# Protein abundance in formalin-fixed human glioma and control brain tissue (rows 1–211 of 5083)

Formalin-fixed, paraffin-embedded brain sections from patients were deparaffinized, lysed and analysed by label-free mass spectrometry. The collection spans IDH-mutant gliomas with and without 1p/19q codeletion, IDH-wild-type gliomas and non-tumour control brain, pooled here into one overview. IDH mutations and 1p/19q codeletion are genetic markers used to classify gliomas, which arise from glial cells such as astrocytes, although the study found that 1p/19q codeletion status was not the major determinant of IDH-mutant glioma proteomes.

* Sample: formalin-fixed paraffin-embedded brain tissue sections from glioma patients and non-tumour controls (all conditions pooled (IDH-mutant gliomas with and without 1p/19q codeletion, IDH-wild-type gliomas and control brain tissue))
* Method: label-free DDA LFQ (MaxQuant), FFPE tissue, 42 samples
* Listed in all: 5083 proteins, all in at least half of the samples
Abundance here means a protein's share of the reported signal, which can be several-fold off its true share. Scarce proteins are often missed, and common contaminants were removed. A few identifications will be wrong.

* GFAP Glial fibrillary acidic protein [P14136]; 5.2%
* HBB Hemoglobin subunit beta [P68871]; 2%
* ACTB Actin, cytoplasmic 1 [P60709]; 1.8%
* TUBA1A Tubulin alpha-1A chain [Q71U36]; 1.7%
* HBA1 Hemoglobin subunit alpha [P69905]; 1.4%
* TUBB2A Tubulin beta-2A chain [Q13885]; 1.4%
* MBP Myelin basic protein [P02686]; 1.4%
* ALB Albumin [P02768]; 1.3%
* SPTAN1 Spectrin alpha chain, non-erythrocytic 1 [Q13813]; 1.1%
* VIM Vimentin [P08670]; 1%
* PLEC Plectin [Q15149]; 1%
* SPTBN1 Spectrin beta chain, non-erythrocytic 1 [Q01082]; 0.87%
* GAPDH Glyceraldehyde-3-phosphate dehydrogenase [P04406]; 0.87%
* DPYSL2 Dihydropyrimidinase-related protein 2 [Q16555]; 0.83%
* CNP 2',3'-cyclic-nucleotide 3'-phosphodiesterase [P09543]; 0.76%
* PKM Pyruvate kinase PKM [P14618]; 0.66%
* H4C1 Histone H4 [P62805]; 0.64%
* CKB Creatine kinase B-type [P12277]; 0.63%
* CLTC Clathrin heavy chain 1 [Q00610]; 0.62%
* ENO1 Alpha-enolase [P06733]; 0.61%
* DYNC1H1 Cytoplasmic dynein 1 heavy chain 1 [Q14204]; 0.59%
* ATP5F1A ATP synthase F(1) complex subunit alpha, mitochondrial [P25705]; 0.59%
* CRYAB Alpha-crystallin B chain [P02511]; 0.54%
* ATP5F1B ATP synthase F(1) complex subunit beta, mitochondrial [P06576]; 0.53%
* ALDOA Fructose-bisphosphate aldolase A [P04075]; 0.49%
* ATP1A3 Sodium/potassium-transporting ATPase subunit alpha-3 [P13637]; 0.48%
* H2BC18/H2BC9 Histone H2B type 2-F [Q5QNW6]; 0.46%
* HSPA8 Heat shock cognate 71 kDa protein [P11142]; 0.46%
* YWHAE 14-3-3 protein epsilon [P62258]; 0.45%
* HSP90AA1 Heat shock protein HSP 90-alpha [P07900]; 0.44%
* TUBB4B Tubulin beta-4B chain [P68371]; 0.41%
* H2AC18/H2AC20 Histone H2A type 2-A [Q6FI13]; 0.4%
* EEF1A1/EEF1A1P5 Elongation factor 1-alpha 1 [P68104]; 0.4%
* LDHB L-lactate dehydrogenase B chain [P07195]; 0.39%
* ALDOC Fructose-bisphosphate aldolase C [P09972]; 0.36%
* STXBP1 Syntaxin-binding protein 1 [P61764]; 0.35%
* NEFM Neurofilament medium polypeptide [P07197]; 0.35%
* GLUD1 Glutamate dehydrogenase 1, mitochondrial [P00367]; 0.33%
* PGK1 Phosphoglycerate kinase 1 [P00558]; 0.32%
* MAP1B Microtubule-associated protein 1B [P46821]; 0.32%
* GDI1 Rab GDP dissociation inhibitor alpha [P31150]; 0.31%
* H3C15 Histone H3.2 [Q71DI3]; 0.31%
* PRDX2 Peroxiredoxin-2 [P32119]; 0.31%
* NEFL Neurofilament light polypeptide [P07196]; 0.3%
* ACO2 Aconitate hydratase, mitochondrial [Q99798]; 0.3%
* PLP1 Myelin proteolipid protein [P60201]; 0.3%
* YWHAZ 14-3-3 protein zeta/delta [P63104]; 0.3%
* TPI1 Triosephosphate isomerase [P60174]; 0.29%
* GNAO1 Guanine nucleotide-binding protein G(o) subunit alpha [P09471]; 0.29%
* TNR Tenascin-R [Q92752]; 0.28%
* PRDX1 Peroxiredoxin-1 [Q06830]; 0.28%
* MDH2 Malate dehydrogenase, mitochondrial [P40926]; 0.27%
* HSPD1 60 kDa heat shock protein, mitochondrial [P10809]; 0.27%
* MAP2 Microtubule-associated protein 2 [P11137]; 0.26%
* RPS27A Ubiquitin-ribosomal protein eS31 fusion protein [P62979]; 0.26%
* NCAM1 Neural cell adhesion molecule 1 [P13591]; 0.25%
* SYN1 Synapsin-1 [P17600]; 0.25%
* DPYSL3 Dihydropyrimidinase-related protein 3 [Q14195]; 0.25%
* PEBP1 Phosphatidylethanolamine-binding protein 1 [P30086]; 0.25%
* HK1 Hexokinase-1 [P19367]; 0.24%
* CALM1 Calmodulin [E7EMB3]; 0.23%
* GSN Gelsolin [P06396]; 0.23%
* BASP1 Brain acid soluble protein 1 [P80723]; 0.23%
* TKT Transketolase [P29401]; 0.23%
* ANXA6 Annexin A6 [P08133]; 0.23%
* FTH1 Ferritin heavy chain [P02794]; 0.23%
* PPIA Peptidyl-prolyl cis-trans isomerase A [P62937]; 0.22%
* NSF Vesicle-fusing ATPase [P46459]; 0.22%
* ENO2 Gamma-enolase [P09104]; 0.22%
* CAMK2A Calcium/calmodulin-dependent protein kinase type II subunit alpha [Q9UQM7]; 0.22%
* PYGB Glycogen phosphorylase, brain form [P11216]; 0.22%
* GPI Glucose-6-phosphate isomerase [P06744]; 0.21%
* SLC25A6 ADP/ATP translocase 3 [P12236]; 0.21%
* DNM1 Dynamin-1 [Q05193]; 0.21%
* PGAM1 Phosphoglycerate mutase 1 [P18669]; 0.21%
* GNB1 Guanine nucleotide-binding protein G(I)/G(S)/G(T) subunit beta-1 [P62873]; 0.2%
* CFL1 Cofilin-1 [P23528]; 0.19%
* INA Alpha-internexin [Q16352]; 0.19%
* ATP1A1 Sodium/potassium-transporting ATPase subunit alpha-1 [P05023]; 0.19%
* CNTN1 Contactin-1 [Q12860]; 0.19%
* TUBB4A Tubulin beta-4A chain [P04350]; 0.19%
* VCAN Versican core protein [P13611]; 0.19%
* ANK2 Ankyrin-2 [Q01484]; 0.19%
* BCAN Brevican core protein [Q96GW7]; 0.18%
* UCHL1 Ubiquitin carboxyl-terminal hydrolase isozyme L1 [P09936]; 0.17%
* HSP90AB1 Heat shock protein HSP 90-beta [P08238]; 0.17%
* MARCKS Myristoylated alanine-rich C-kinase substrate [P29966]; 0.17%
* VCP Transitional endoplasmic reticulum ATPase [P55072]; 0.17%
* ATP1A2 Sodium/potassium-transporting ATPase subunit alpha-2 [P50993]; 0.17%
* ANXA5 Annexin A5 [P08758]; 0.17%
* HNRNPA2B1 Heterogeneous nuclear ribonucleoproteins A2/B1 [P22626]; 0.16%
* H1-4 Histone H1.4 [P10412]; 0.16%
* FGA Fibrinogen alpha chain [P02671]; 0.16%
* ATP6V1A V-type proton ATPase catalytic subunit A [P38606]; 0.16%
* FLNA Filamin-A [P21333]; 0.16%
* C3 Complement C3 [P01024]; 0.16%
* TUBB3 Tubulin beta-3 chain [Q13509]; 0.16%
* GOT2 Aspartate aminotransferase, mitochondrial [P00505]; 0.16%
* PRDX6 Peroxiredoxin-6 [P30041]; 0.16%
* LDHA L-lactate dehydrogenase A chain [P00338]; 0.16%
* UBA1 Ubiquitin-like modifier-activating enzyme 1 [P22314]; 0.16%
* ALDH2 Aldehyde dehydrogenase, mitochondrial [P05091]; 0.15%
* HNRNPK Heterogeneous nuclear ribonucleoprotein K [P61978]; 0.15%
* HSPA1A/HSPA1B Heat shock 70 kDa protein 1A [P0DMV8]; 0.15%
* PFKM ATP-dependent 6-phosphofructokinase, muscle type [P08237]; 0.15%
* AP2B1 AP-2 complex subunit beta [P63010]; 0.15%
* SEPTIN7 Septin-7 [Q16181]; 0.15%
* TUBB Tubulin beta chain [P07437]; 0.15%
* TNC Tenascin [P24821]; 0.15%
* SEPTIN11 Septin-11 [Q9NVA2]; 0.15%
* CAND1 Cullin-associated NEDD8-dissociated protein 1 [Q86VP6]; 0.15%
* IDH2 Isocitrate dehydrogenase [NADP], mitochondrial [P48735]; 0.14%
* HSPA9 Stress-70 protein, mitochondrial [P38646]; 0.14%
* NPEPPS Puromycin-sensitive aminopeptidase [P55786]; 0.14%
* CBR1 Carbonyl reductase [NADPH] 1 [P16152]; 0.14%
* MAP1A Microtubule associated protein 1A [E9PGC8]; 0.13%
* MAPK1 Mitogen-activated protein kinase 1 [P28482]; 0.13%
* FGG Fibrinogen gamma chain [P02679]; 0.13%
* MYH9 Myosin-9 [P35579]; 0.13%
* FASN Fatty acid synthase [P49327]; 0.13%
* GAP43 Neuromodulin [P17677]; 0.13%
* MAPT Microtubule-associated protein tau [P10636]; 0.13%
* DPYSL5 Dihydropyrimidinase-related protein 5 [Q9BPU6]; 0.13%
* FSCN1 Fascin [Q16658]; 0.13%
* CNDP2 Cytosolic non-specific dipeptidase [Q96KP4]; 0.12%
* DDAH1 N(G),N(G)-dimethylarginine dimethylaminohydrolase 1 [O94760]; 0.12%
* ACTN4 Alpha-actinin-4 [O43707]; 0.12%
* MDH1 Malate dehydrogenase, cytoplasmic [P40925]; 0.12%
* MSN Moesin [P26038]; 0.12%
* SNAP25 Synaptosomal-associated protein 25 [P60880]; 0.12%
* YWHAG 14-3-3 protein gamma [P61981]; 0.12%
* CANX Calnexin [P27824]; 0.12%
* CS Citrate synthase, mitochondrial [O75390]; 0.12%
* ADD1 Alpha-adducin [P35611]; 0.12%
* A2M Alpha-2-macroglobulin [P01023]; 0.12%
* TUFM Elongation factor Tu, mitochondrial [P49411]; 0.12%
* EEF2 Elongation factor 2 [P13639]; 0.12%
* IGHG1 Immunoglobulin heavy constant gamma 1 [P01857]; 0.12%
* NME2 Nucleoside diphosphate kinase B [P22392]; 0.12%
* AHNAK Neuroblast differentiation-associated protein AHNAK [Q09666]; 0.12%
* ATP1B1 Sodium/potassium-transporting ATPase subunit beta-1 [P05026]; 0.12%
* GANAB Neutral alpha-glucosidase AB [Q14697]; 0.11%
* PHGDH D-3-phosphoglycerate dehydrogenase [O43175]; 0.11%
* SEPTIN2 Septin-2 [Q15019]; 0.11%
* CRMP1 Dihydropyrimidinase-related protein 1 [Q14194]; 0.11%
* APOA1 Apolipoprotein A-I [P02647]; 0.11%
* TPM3 Tropomyosin alpha-3 chain [P06753]; 0.11%
* GOT1 Aspartate aminotransferase, cytoplasmic [P17174]; 0.11%
* PPP2R1A Serine/threonine-protein phosphatase 2A 65 kDa regulatory subunit A alpha isoform [P30153]; 0.11%
* LMNA Prelamin-A/C [P02545]; 0.11%
* SLC1A2 Excitatory amino acid transporter 2 [P43004]; 0.11%
* HSP90B1 Endoplasmin [P14625]; 0.11%
* VDAC1 Non-selective voltage-gated ion channel VDAC1 [P21796]; 0.11%
* HSPA12A Heat shock 70 kDa protein 12A [O43301]; 0.11%
* PARK7 Parkinson disease protein 7 [Q99497]; 0.1%
* EPB41L2 Band 4.1-like protein 2 [O43491]; 0.1%
* YWHAB 14-3-3 protein beta/alpha [P31946]; 0.1%
* PHB2 Prohibitin-2 [Q99623]; 0.1%
* HSPA5 Endoplasmic reticulum chaperone BiP [P11021]; 0.1%
* NDRG2 Protein NDRG2 [Q9UN36]; 0.1%
* ABAT 4-aminobutyrate aminotransferase, mitochondrial [P80404]; 0.1%
* ATP6V1B2 V-type proton ATPase subunit B, brain isoform [P21281]; 0.1%
* GPM6A Neuronal membrane glycoprotein M6-a [P51674]; 0.1%
* TF Serotransferrin [P02787]; 0.1%
* HBD Hemoglobin subunit delta [P02042]; 0.1%
* TLN1 Talin-1 [Q9Y490]; 0.099%
* GSTP1 Glutathione S-transferase P [P09211]; 0.098%
* PRKDC DNA-dependent protein kinase catalytic subunit [P78527]; 0.098%
* ATP2B4 Plasma membrane calcium-transporting ATPase 4 [P23634]; 0.098%
* FGB Fibrinogen beta chain [P02675]; 0.097%
* EPB41L3 Erythrocyte membrane protein band 4.1 like 3 [A0A0A0MRA8]; 0.097%
* CKMT1A Creatine kinase U-type, mitochondrial [P12532]; 0.097%
* CA1 Carbonic anhydrase 1 [P00915]; 0.097%
* SYN2 Synapsin-2 [Q92777]; 0.097%
* MOG Myelin-oligodendrocyte glycoprotein [Q16653]; 0.096%
* PHB1 Prohibitin 1 [P35232]; 0.096%
* TPPP Tubulin polymerization-promoting protein [O94811]; 0.095%
* TUBA4A Tubulin alpha-4A chain [P68366]; 0.095%
* ALDH6A1 Methylmalonate-semialdehyde/malonate-semialdehyde dehydrogenase [acylating], mitochondrial [Q02252]; 0.095%
* HSPB1 Heat shock protein beta-1 [P04792]; 0.094%
* H3-7 Histone H3-7 [Q5TEC6]; 0.094%
* MAP4 Microtubule-associated protein 4 [P27816]; 0.094%
* MAOB Amine oxidase [flavin-containing] B [P27338]; 0.093%
* PDIA3 Protein disulfide-isomerase A3 [P30101]; 0.093%
* UQCRC2 Cytochrome b-c1 complex subunit 2, mitochondrial [P22695]; 0.093%
* SERPINA1 Alpha-1-antitrypsin [P01009]; 0.092%
* HADHA Trifunctional enzyme subunit alpha, mitochondrial [P40939]; 0.092%
* AP2A1 AP-2 complex subunit alpha-1 [O95782]; 0.091%
* CA2 Carbonic anhydrase 2 [P00918]; 0.091%
* PRDX5 Peroxiredoxin-5, mitochondrial [P30044]; 0.089%
* SRI Sorcin [P30626]; 0.088%
* AQP4 Aquaporin-4 [P55087]; 0.088%
* SEPTIN8 Septin-8 [Q92599]; 0.087%
* NFASC Neurofascin [O94856]; 0.087%
* MYH10 Myosin-10 [P35580]; 0.086%
* PTPRZ1 Receptor-type tyrosine-protein phosphatase zeta [P23471]; 0.085%
* VDAC2 Non-selective voltage-gated ion channel VDAC2 [P45880]; 0.085%
* PFKP ATP-dependent 6-phosphofructokinase, platelet type [Q01813]; 0.084%
* HNRNPU Heterogeneous nuclear ribonucleoprotein U [Q00839]; 0.084%
* PEA15 Astrocytic phosphoprotein PEA-15 [Q15121]; 0.084%
* NES Nestin [P48681]; 0.084%
* ACTC1 Actin, alpha cardiac muscle 1 [P68032]; 0.083%
* KPNB1 Importin subunit beta-1 [Q14974]; 0.083%
* ARF1/ARF3 ADP-ribosylation factor 1 [P84077]; 0.083%
* UQCRC1 Cytochrome b-c1 complex subunit 1, mitochondrial [P31930]; 0.082%
* HADHB Trifunctional enzyme subunit beta, mitochondrial [P55084]; 0.082%
* PPP3CA Protein phosphatase 3 catalytic subunit alpha [Q08209]; 0.081%
* CCT8 T-complex protein 1 subunit theta [P50990]; 0.081%
* PSAT1 Phosphoserine aminotransferase [Q9Y617]; 0.081%
* STX1B Syntaxin-1B [P61266]; 0.081%
* FTL Ferritin light chain [P02792]; 0.081%

Values are percentage shares of the total protein signal, not absolute amounts. Glial fibrillary acidic protein, the intermediate filament typical of astrocytes and astrocytic tumours, ranks first, followed by haemoglobin beta and then cytoskeletal and glycolytic proteins. Myelin proteins (MBP, CNP, PLP1) and neurofilaments point to normal white and grey matter that is infiltrated by tumour or present in control tissue. Haemoglobin chains and albumin most likely reflect blood retained in the specimens.